**Parp14, Poly [ADP-ribose] polymerase in Rattus norvegicus [F1LZ05]**

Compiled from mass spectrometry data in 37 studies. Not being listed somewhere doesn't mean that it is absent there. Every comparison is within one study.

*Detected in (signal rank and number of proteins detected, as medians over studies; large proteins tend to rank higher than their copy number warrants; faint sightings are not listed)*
- cardiomyocytes	rank 780 of 5500 (1 study)
- neurointermediate lobe of pituitary	rank 990 of 7400 (2 studies, 590 to 1400)
- biotube graft	rank 520 of 1600 (1 study)
- Sertoli cells	rank 940 of 4400 (1 study)
- R28 cells	rank 940 of 4200 (1 study)
- liver	rank 1300 of 3900 (6 studies, 470 to 2300)
- PC12 cells	rank 1400 of 3900 (1 study)
- lung	rank 2100 of 7600 (2 studies, 1900 to 2400)
- submandibular gland	rank 1800 of 4700 (1 study)
- primary hepatocytes	rank 1300 of 2200 (1 study)
- prostate	rank 1700 of 3900 (1 study)
- NR8383 cells	rank 2100 of 6000 (1 study)
- thymus	rank 1700 of 3800 (1 study)
- heart left ventricle	rank 1600 of 3300 (1 study)
- astrocytes	rank 2000 of 3700 (1 study)
- skeletal muscle	rank 2000 of 3400 (1 study)
- spinal cord	rank 3100 of 6900 (2 studies, 2700 to 3500)
- kidney	rank 3500 of 7600 (2 studies, 3200 to 3700)
- heart	rank 3300 of 6500 (2 studies, 2300 to 4200)
- cerebellar white matter	rank 2900 of 4900 (1 study)
- nucleus accumbens	rank 2900 of 4600 (1 study)
- cerebellum molecular layer	rank 3100 of 5100 (1 study)
- cultured neuronal cells	rank 3600 of 6300 (1 study)
- bone marrow mesenchymal stromal cells	rank 3900 of 7300 (1 study)
- left ventricle	rank 3400 of 5400 (1 study)
- INS-1 cells	rank 3300 of 5000 (1 study)
- right ventricle	rank 3400 of 5300 (1 study)
- left atrium	rank 3600 of 5600 (1 study)
- glomerulus	rank 3800 of 6200 (1 study)
- right atrium	rank 3800 of 5700 (1 study)

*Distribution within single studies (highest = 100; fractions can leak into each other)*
- skeletal muscle 100, lung 80, kidney 36, testis 16

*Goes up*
- right cerebral cortex of adult rats | MCAO with 7 days reperfusion vs sham | 3.3-fold (n=4)
- right cerebral cortex of adult rats | MCAO with 14 days reperfusion vs sham | 1.9-fold (n=4)
- hippocampus of 8.5-month-old male rats | NHE6 knockout vs wild type | 1.6-fold (n=7)
- neonatal rat ventricular myocytes in culture | Tbx18 transduction vs GFP transduction | 2.9-fold (n=5)

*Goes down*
- angiotumoroids of primary rat breast tumor cells co-cultured with adipose-derived microvascular fragments in low-attachment culture vs spheroids of primary rat breast tumor cells grown in low-attachment culture | angiotumoroid (tumor cells plus microvascular fragments) vs tumor cell spheroid | 2.9-fold (n=4)

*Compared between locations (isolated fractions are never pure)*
- Rattus norvegicus | lung vs kidney | 2.1-fold higher (n=4)
- Rattus norvegicus | leg muscle vs kidney | 2.8-fold higher (n=4)